Glutamate dehydrogenase (TCDM_03103) in Trypanosoma cruzi [V5B4M0]

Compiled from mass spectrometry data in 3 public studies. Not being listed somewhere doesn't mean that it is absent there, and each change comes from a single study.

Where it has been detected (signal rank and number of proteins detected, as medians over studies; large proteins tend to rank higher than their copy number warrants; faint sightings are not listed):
  cultured cells; rank 72 of 3200 (3 studies, 32 to 310)
  cultured cells (Trypanosoma cruzi with Rattus norvegicus); rank 75 of 3100 (1 study)
  cultured cells; rank 440 of 1900 (1 study)

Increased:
  metacyclic trypomastigotes vs epimastigotes [Trypanosoma cruzi Sylvio X10 metacyclic trypomastigotes purified from culture vs Trypanosoma cruzi Sylvio X10 epimastigotes from axenic culture]: 1.4-fold (n=4)

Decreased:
  cell-derived trypomastigotes vs epimastigotes [Trypanosoma cruzi Sylvio X10 cell culture-derived trypomastigotes from infected H9-C2 cardiomyocyte cultures vs Trypanosoma cruzi Sylvio X10 epimastigotes from axenic culture]: 1.6-fold (n=4)